Title: MAPRE3 (Microtubule-associated protein RP/EB family member 3) in Macaca mulatta [F7B5Z1]

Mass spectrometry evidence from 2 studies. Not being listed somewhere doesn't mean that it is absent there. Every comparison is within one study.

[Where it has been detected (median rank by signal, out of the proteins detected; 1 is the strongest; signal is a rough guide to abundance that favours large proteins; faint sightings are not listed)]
• hypothalamus	rank 240 of 6100 (1 study)
• superior temporal gyrus	rank 270 of 6000 (1 study)
• supramarginal gyrus	rank 310 of 6200 (1 study)
• frontal pole	rank 340 of 6000 (1 study)
• hippocampus	rank 340 of 5800 (1 study)
• pituitary gland	rank 830 of 7200 (1 study)
• dorsolateral prefrontal cortex	rank 330 of 1100 (1 study)
• entorhinal cortex	rank 390 of 1300 (1 study)
• primary visual cortex	rank 420 of 1200 (1 study)
• fallopian tube	rank 1100 of 6400 (1 study)
• skin of back	rank 1400 of 5300 (1 study)
• skeletal muscle	rank 920 of 2000 (1 study)
• adrenal gland	rank 1700 of 7100 (1 study)
• carotid artery	rank 1400 of 4500 (1 study)
• uterus	rank 1500 of 4800 (1 study)
• stomach	rank 1900 of 6600 (1 study)
• cecum	rank 2100 of 6500 (1 study)
• aortic arch	rank 1800 of 4800 (1 study)
• ileocecum	rank 2000 of 5300 (1 study)
• femoral artery	rank 1600 of 3500 (1 study)
• lung	rank 2200 of 6200 (1 study)
• thymus	rank 2400 of 6800 (1 study)
• thyroid gland	rank 2100 of 5000 (1 study)
• pancreas	rank 2200 of 5300 (1 study)
• femoral vein	rank 1800 of 3300 (1 study)
• duodenum	rank 2400 of 5900 (1 study)
• spleen	rank 2700 of 6400 (1 study)
• kidney	rank 2700 of 5900 (1 study)
• heart	rank 2000 of 3300 (1 study)
• ovary	rank 2600 of 4400 (1 study)